Plasmodium falciparum WD and tetratricopeptide repeats protein 1, putative (PF3D7_1428400)

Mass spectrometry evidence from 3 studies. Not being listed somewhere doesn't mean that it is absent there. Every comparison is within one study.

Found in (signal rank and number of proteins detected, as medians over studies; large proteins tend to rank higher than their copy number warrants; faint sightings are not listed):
gametocytes — no. 610 of 4700 (1 study)
asexual blood stage (Plasmodium falciparum with Homo sapiens) — no. 880 of 5900 (1 study)

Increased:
GID1 knockout vs wild type, in Plasmodium falciparum parasites in cultured human red blood cells, whole cell lysate: 2× (n=5)
GID2 knockout vs wild type, in Plasmodium falciparum parasites in cultured human red blood cells, whole cell lysate: 3.8× (n=5)

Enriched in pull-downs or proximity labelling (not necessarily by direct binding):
GEXP15-HA-GFP IP vs parental strain IP, in anti-GFP immunoprecipitates from soluble extracts of Plasmodium falciparum 3D7 late trophozoites and schizonts: quantified only in GEXP15-GFP (n=3)